Sus scrofa NP_001231165.1 SH3 domain-binding glutamic acid-rich protein

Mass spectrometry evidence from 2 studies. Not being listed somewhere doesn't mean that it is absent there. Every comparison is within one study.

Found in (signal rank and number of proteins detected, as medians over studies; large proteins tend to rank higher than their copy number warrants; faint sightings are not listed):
• triceps brachii muscle; no. 270 of 950 (1 study)
• biceps femoris muscle; no. 320 of 910 (1 study)
• skeletal muscle; no. 560 of 1800 (2 studies, 460 to 670)
• skeletal muscle (thigh); no. 560 of 1700 (1 study)
• heart; no. 600 of 1700 (1 study)
• skeletal muscle (upper arm); no. 610 of 1600 (1 study)